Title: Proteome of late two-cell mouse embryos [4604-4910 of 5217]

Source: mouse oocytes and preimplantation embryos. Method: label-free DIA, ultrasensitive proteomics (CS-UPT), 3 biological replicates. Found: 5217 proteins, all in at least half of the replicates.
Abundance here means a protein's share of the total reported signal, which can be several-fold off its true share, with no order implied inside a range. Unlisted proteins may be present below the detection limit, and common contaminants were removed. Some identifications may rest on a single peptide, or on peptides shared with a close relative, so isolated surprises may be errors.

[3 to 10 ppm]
gene name	name
Abhd17b	Alpha/beta hydrolase domain-containing protein 17B
Ablim2	Actin-binding LIM protein 2
Acbd6	Acyl-CoA-binding domain-containing protein 6
Actr5	Actin-related protein 5
Agap1	Arf-GAP with GTPase, ANK repeat and PH domain-containing protein 1
Akap13	A-kinase anchor protein 13
Alg14	UDP-N-acetylglucosamine transferase subunit ALG14
Amot	Angiomotin
Aph1c	Putative gamma-secretase subunit APH-1C
Arid1a	AT-rich interactive domain-containing protein 1A
Ark2n	Protein ARK2N
Asf1a	Histone chaperone ASF1A
Atg4b	Cysteine protease ATG4B
Atpsckmt	ATP synthase subunit C lysine N-methyltransferase
Aup1	Lipid droplet-regulating VLDL assembly factor AUP1
Aurkb	Aurora kinase B
Bag4	BAG family molecular chaperone regulator 4
Bcas1	Breast carcinoma-amplified sequence 1 homolog
Bccip	BRCA2 and CDKN1A-interacting protein
Bckdha	2-oxoisovalerate dehydrogenase subunit alpha, mitochondrial
Bckdk	Branched-chain alpha-ketoacid dehydrogenase kinase
Bmal1	Basic helix-loop-helix ARNT-like protein 1
Bnip3	BCL2/adenovirus E1B 19 kDa protein-interacting protein 3
Bola3	BolA-like protein 3
Brca1	Breast cancer type 1 susceptibility protein homolog
Brd8	Bromodomain-containing protein 8
Btbd18	BTB/POZ domain-containing protein 18
Bysl	Bystin
Cadm1	Cell adhesion molecule 1
Cbx3	Chromobox protein homolog 3
Ccdc127	Coiled-coil domain-containing protein 127
Ccdc134	Coiled-coil domain-containing protein 134
Ccdc43	Coiled-coil domain-containing protein 43
Ccnb2	G2/mitotic-specific cyclin-B2
Ccnk	Cyclin-K
Cdk12	Cyclin-dependent kinase 12
Cdk16	Cyclin-dependent kinase 16
Cebpz	CCAAT/enhancer-binding protein zeta
Cenpo	Centromere protein O
Chaf1b	Chromatin assembly factor 1 subunit B
Chd8	Chromodomain-helicase-DNA-binding protein 8
Ciao3	Cytosolic iron-sulfur assembly component 3
Clasp1	CLIP-associating protein 1
Cnot4	CCR4-NOT transcription complex subunit 4
Coa6	Cytochrome c oxidase assembly factor 6 homolog
Col6a6	Collagen alpha-6(VI) chain
Col7a1	Collagen alpha-1(VII) chain
Colgalt1	Procollagen galactosyltransferase 1
Coq8b	Atypical kinase COQ8B, mitochondrial
Crebbp	Histone lysine acetyltransferase CREBBP
Ctc1	CST complex subunit CTC1
Cyp20a1	Cytochrome P450 20A1
Cyria	CYFIP-related Rac1 interactor A
Dag1	Dystroglycan 1
Dcp2	m7GpppN-mRNA hydrolase
Ddx51	ATP-dependent RNA helicase DDX51
Dimt1	Dimethyladenosine transferase
Dip2a	Disco-interacting protein 2 homolog A
Diras2	GTP-binding protein Di-Ras2
Dmap1	DNA methyltransferase 1-associated protein 1
Dnaaf9	Dynein axonemal assembly factor 9
Dnajb3	DnaJ homolog subfamily B member 3
Dpf2	Zinc finger protein ubi-d4
Dpf3	Zinc finger protein DPF3
Dph2	2-(3-amino-3-carboxypropyl)histidine synthase subunit 2
Dtd1	D-aminoacyl-tRNA deacylase 1
Dusp7	Dual specificity protein phosphatase 7
Dynlt1	Dynein light chain Tctex-type 1
Dyrk1a	Dual specificity tyrosine-phosphorylation-regulated kinase 1A
Ecd	Protein ecdysoneless homolog
Edem2	ER degradation-enhancing alpha-mannosidase-like protein 2
Elapor2	Endosome/lysosome-associated apoptosis and autophagy regulator family member 2
Elp4	Elongator complex protein 4
Emc4	ER membrane protein complex subunit 4
Ercc3	General transcription and DNA repair factor IIH helicase/translocase subunit XPB
Exosc1	Exosome complex component CSL4
Exosc7	Exosome complex exonuclease RRP42
Eya3	Protein phosphatase EYA3
Fam185a	Protein FAM185A
Fam210a	Protein FAM210A
Fbxo3	F-box only protein 3
Fbxo6	F-box only protein 6
Fchsd1	F-BAR and double SH3 domains protein 1
Fhit	Bis(5'-adenosyl)-triphosphatase
Fnip1	Folliculin-interacting protein 1
Fpgt	Fucose-1-phosphate guanylyltransferase
Gemin6	Gem-associated protein 6
Gid8	Glucose-induced degradation protein 8 homolog
Gins2	DNA replication complex GINS protein PSF2
Glg1	Golgi apparatus protein 1
Gli3	Transcriptional activator GLI3
Glmp	Glycosylated lysosomal membrane protein
Gorasp1	Golgi reassembly-stacking protein 1
Gpat3	Glycerol-3-phosphate acyltransferase 3
Gpr107	Protein GPR107
Gpr89	Golgi pH regulator
Gpx6	Glutathione peroxidase 6
Grb7	Growth factor receptor-bound protein 7
Gtf2i	General transcription factor II-I
Gtf3c4	General transcription factor 3C polypeptide 4
Hacd2	Very-long-chain (3R)-3-hydroxyacyl-CoA dehydratase 2
Hnrnpll	Heterogeneous nuclear ribonucleoprotein L-like
Hook2	Protein Hook homolog 2
Hps3	BLOC-2 complex member HPS3
Hspa12a	Heat shock 70 kDa protein 12A
Hycc2	Hyccin 2
Hypk	Huntingtin-interacting protein K
Iba57	Iron-sulfur cluster assembly factor IBA57, mitochondrial
Idh2	Isocitrate dehydrogenase [NADP], mitochondrial
Ift25	Intraflagellar transport protein 25 homolog
Ilk	Scaffold protein ILK
Inpp5d	Phosphatidylinositol 3,4,5-trisphosphate 5-phosphatase 1
Ipp	Actin-binding protein IPP
Irf2bp1	Interferon regulatory factor 2-binding protein 1
Itgb3	Integrin beta-3
Itpr2	Inositol 1,4,5-trisphosphate-gated calcium channel ITPR2
Izumo1r	Sperm-egg fusion protein Juno
Kat7	Histone acetyltransferase KAT7
Khnyn	Protein KHNYN
Kin	DNA/RNA-binding protein KIN17
Klc3	Kinesin light chain 3
Klhl28	Kelch-like protein 28
Kmt2c	Histone-lysine N-methyltransferase 2C
Kyat1	Kynurenine--oxoglutarate transaminase 1
L1td1	LINE-1 type transposase domain-containing protein 1
Ldlrap1	Low density lipoprotein receptor adapter protein 1
Leng1	Leukocyte receptor cluster member 1 homolog
Lmbrd2	G-protein coupled receptor-associated protein LMBRD2
Lpcat3	Lysophospholipid acyltransferase 5
Lrrn4	Leucine-rich repeat neuronal protein 4
LRWD1	Leucine-rich repeat and WD repeat-containing protein 1
Lyrm9	LYR motif-containing protein 9
Lyst	Lysosomal-trafficking regulator
Marchf7	E3 ubiquitin-protein ligase MARCHF7
Marf1	Meiosis regulator and mRNA stability factor 1
Mbd3	Methyl-CpG-binding domain protein 3
Mboat2	Membrane-bound glycerophospholipid O-acyltransferase 2
Memo1	Protein MEMO1
Mettl13	eEF1A lysine and N-terminal methyltransferase
Mettl3	N(6)-adenosine-methyltransferase catalytic subunit METTL3
Mettl6	tRNA N(3)-cytidine methyltransferase METTL6
Mga	MAX gene-associated protein
Mgmt	Methylated-DNA--protein-cysteine methyltransferase
Mmp15	Matrix metalloproteinase-15
Mms22l	Protein MMS22-like
Morf4l1	Mortality factor 4-like protein 1
Mrps17	Small ribosomal subunit protein uS17m
Mrps2	Small ribosomal subunit protein uS2m
Mrps23	Small ribosomal subunit protein mS23
Mrps7	Small ribosomal subunit protein uS7m
Mrps9	Small ribosomal subunit protein uS9m
Mtfmt	Methionyl-tRNA formyltransferase, mitochondrial
Mtnd1	NADH-ubiquinone oxidoreductase chain 1
Mvb12a	Multivesicular body subunit 12A
Mvk	Mevalonate kinase
Naa20	N-alpha-acetyltransferase 20
Naaa	N-acylethanolamine-hydrolyzing acid amidase
Nat9	Alpha/beta-tubulin-N-acetyltransferase 9
Ncoa3	Nuclear receptor coactivator 3
Nedd4	E3 ubiquitin-protein ligase NEDD4
Nfrkb	Nuclear factor related to kappa-B-binding protein
Nkiras2	NF-kappa-B inhibitor-interacting Ras-like protein 2
Nobox	Homeobox protein NOBOX
Nt5c3a	Cytosolic 5'-nucleotidase 3A
Ntaq1	Protein N-terminal glutamine amidohydrolase
Nucb2	Nucleobindin-2
Nudt16	U8 snoRNA-decapping enzyme
Nudt17	m7GpppN-mRNA hydrolase NUDT17
Nudt4	Diphosphoinositol polyphosphate phosphohydrolase 2
Orc4	Origin recognition complex subunit 4
Ormdl1/Ormdl2	ORM1-like protein 1
Ostm1	Osteopetrosis-associated transmembrane protein 1
Otud3	OTU domain-containing protein 3
Oxnad1	Oxidoreductase NAD-binding domain-containing protein 1
Pank4	4'-phosphopantetheine phosphatase
Pcgf6	Polycomb group RING finger protein 6
Pdcd11	Protein RRP5 homolog
Pex19	Peroxisomal biogenesis factor 19
Pga5	Pepsin A-5
Pgam2	Phosphoglycerate mutase 2
Phf8	Histone lysine demethylase PHF8
Pip4k2b	Phosphatidylinositol 5-phosphate 4-kinase type-2 beta
Pkn2	Serine/threonine-protein kinase N2
Plbd1	Phospholipase B-like 1
Plcg2	1-phosphatidylinositol 4,5-bisphosphate phosphodiesterase gamma-2
Plek	Pleckstrin
Plekha1	Pleckstrin homology domain-containing family A member 1
Poc1a	POC1 centriolar protein homolog A
Polb	DNA polymerase beta
Polr1e	DNA-directed RNA polymerase I subunit RPA49
Polr2i	DNA-directed RNA polymerase II subunit RPB9
Polr3c	DNA-directed RNA polymerase III subunit RPC3
Polrmt	DNA-directed RNA polymerase, mitochondrial
Ppfia3	Liprin-alpha-3
Ppp6r2	Serine/threonine-protein phosphatase 6 regulatory subunit 2
Prickle1	Prickle-like protein 1
Prkci	Protein kinase C iota type
Prr11	Proline-rich protein 11
Ptdss1	Phosphatidylserine synthase 1
Ptov1	Prostate tumor-overexpressed gene 1 protein homolog
Pum3	Pumilio homolog 3
Pwp1	Periodic tryptophan protein 1 homolog
Rab13	Ras-related protein Rab-13
Rai14	Ankycorbin
Rapgef5	Rap guanine nucleotide exchange factor 5
Rbpms2	RNA-binding protein with multiple splicing 2
Rbsn	Rabenosyn-5
Rcan3	Calcipressin-3
Rcor1	REST corepressor 1
Rdh13	Retinol dehydrogenase 13
Rhobtb1	Rho-related BTB domain-containing protein 1
Rims3	Regulating synaptic membrane exocytosis protein 3
Rmc1	Regulator of MON1-CCZ1 complex
Rmnd5a	E3 ubiquitin-protein ligase RMND5A
Rnaseh1	Ribonuclease H1
Rnf111	E3 ubiquitin-protein ligase Arkadia
Rnf20	E3 ubiquitin-protein ligase BRE1A
Rnf40	E3 ubiquitin-protein ligase BRE1B
Rpf2	Ribosome production factor 2 homolog
Rprd2	Regulation of nuclear pre-mRNA domain-containing protein 2
Rps19bp1	Active regulator of SIRT1
Rsrc1	Serine/Arginine-related protein 53
Rwdd4	RWD domain-containing protein 4
Rybp	RING1 and YY1-binding protein
Saal1	Protein SAAL1
Sap25	Histone deacetylase complex subunit SAP25
Saysd1	SAYSvFN domain-containing protein 1
Sdhaf1	Succinate dehydrogenase assembly factor 1, mitochondrial
Sec24a	Protein transport protein Sec24A
Septin8	Septin-8
Serpine2	Glia-derived nexin
Sesn2	Sestrin-2
Setd1a	Histone-lysine N-methyltransferase SETD1A
Sfxn2	Sideroflexin-2
Sgo2a	Shugoshin 2A
Sh3yl1	SH3 domain-containing YSC84-like protein 1
Shoc2	Leucine-rich repeat protein SHOC-2
Sidt1	SID1 transmembrane family member 1
Slc16a6	Monocarboxylate transporter 7
Slc18a2	Synaptic vesicular amine transporter
Slc26a9	Solute carrier family 26 member 9
Slu7	Pre-mRNA-splicing factor SLU7
Smad5	Mothers against decapentaplegic homolog 5
Smap	Small acidic protein
Smarcal1	SWI/SNF-related matrix-associated actin-dependent regulator of chromatin subfamily A-like protein 1
Snap91	Clathrin coat assembly protein AP180
Snrnp27	U4/U6.U5 small nuclear ribonucleoprotein 27 kDa protein
Sntb2	Beta-2-syntrophin
Snx2	Sorting nexin-2
Snx6	Sorting nexin-6
Sp6	Transcription factor Sp6
Spout1	28S rRNA (uridine-N(3))-methyltransferase
Sptlc2	Serine palmitoyltransferase 2
Srfbp1	Serum response factor-binding protein 1
Stag2	Cohesin subunit SA-2
Stk35	Serine/threonine-protein kinase 35
Ston2	Stonin-2
Sumf2	Inactive C-alpha-formylglycine-generating enzyme 2
Taco1	Translational activator of cytochrome c oxidase 1
Taf6	Transcription initiation factor TFIID subunit 6
Tbc1d8	TBC1 domain family member 8
Tbk1	Serine/threonine-protein kinase TBK1
TCAIM	T-cell activation inhibitor, mitochondrial
Tfcp2l1	Transcription factor CP2-like protein 1
Thoc1	THO complex subunit 1
Timm10b	Mitochondrial import inner membrane translocase subunit Tim10 B
Tipin	TIMELESS-interacting protein
Tmbim1	Protein lifeguard 3
Tmem184c	Transmembrane protein 184C
Tmtc4	Protein O-mannosyl-transferase TMTC4
Tor1b	Torsin-1B
Trim24	Transcription intermediary factor 1-alpha
Trim27	Zinc finger protein RFP
Trmt10a	tRNA methyltransferase 10 homolog A
Troap	Tastin
Tspan7	Tetraspanin-7
Txnl4a	Thioredoxin-like protein 4A
Tyro3	Tyrosine-protein kinase receptor TYRO3
Tysnd1	Peroxisomal leader peptide-processing protease
Ube2d1	Ubiquitin-conjugating enzyme E2 D1
Ube3c	Ubiquitin-protein ligase E3C
Ubr1	E3 ubiquitin-protein ligase UBR1
Ubr5	E3 ubiquitin-protein ligase UBR5
Ubxn8	UBX domain-containing protein 8
Ugcg	Ceramide glucosyltransferase
Usp20	Ubiquitin carboxyl-terminal hydrolase 20
Utp4	U3 small nucleolar RNA-associated protein 4 homolog
Utp6	U3 small nucleolar RNA-associated protein 6 homolog
Vim	Vimentin
Virma	Protein virilizer homolog
Vps36	Vacuolar protein-sorting-associated protein 36
Vps37b	Vacuolar protein sorting-associated protein 37B
Wasf1	Actin-binding protein WASF1
Wdr12	Ribosome biogenesis protein WDR12
Wdr3	WD repeat-containing protein 3
Wdr46	WD repeat-containing protein 46
Wdr7	WD repeat-containing protein 7
Wdr73	Integrator complex assembly factor WDR73
Wnk3	Serine/threonine-protein kinase WNK3
Yy1	Transcriptional repressor protein YY1
Zc3h3	Zinc finger CCCH domain-containing protein 3
Zcchc10	Zinc finger CCHC domain-containing protein 10
Zfyve26	Zinc finger FYVE domain-containing protein 26
Znf48	Zinc finger protein 48
Znf511	Zinc finger protein 511
Znf592	Zinc finger protein 592
Znfx1	NFX1-type zinc finger-containing protein 1